Drosophila melanogaster U5 small nuclear ribonucleoprotein 40 kDa protein (Dmel\CG3436)

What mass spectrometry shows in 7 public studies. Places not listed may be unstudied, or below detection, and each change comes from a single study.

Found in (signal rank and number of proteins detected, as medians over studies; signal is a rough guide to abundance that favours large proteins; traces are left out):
- head	#2200 of 5300 (3 studies, 470 to 2600)
- prepupa	#2900 of 6900 (1 study)

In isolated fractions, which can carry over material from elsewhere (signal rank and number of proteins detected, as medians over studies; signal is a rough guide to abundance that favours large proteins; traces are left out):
- L2-4 cells, chromatin	#840 of 3400 (1 study)

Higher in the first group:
- salm knockdown vs wild type [indirect flight muscles of adult Drosophila melanogaster]: 1.8x (n=2)

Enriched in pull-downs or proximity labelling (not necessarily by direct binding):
- Myc::Ecd wild-type pull-down vs mock [anti-Myc immunoprecipitates from Drosophila melanogaster S2 cells]: quantified only in Ecd WT (n=4)
- Myc::Ecd del34 pull-down vs mock [anti-Myc immunoprecipitates from Drosophila melanogaster S2 cells]: quantified only in Ecd del34 (n=4)
- SmD3::HA pull-down vs no-tag control [anti-HA pull-downs from wing imaginal discs of third-instar Drosophila melanogaster larvae]: 8.8x (n=4)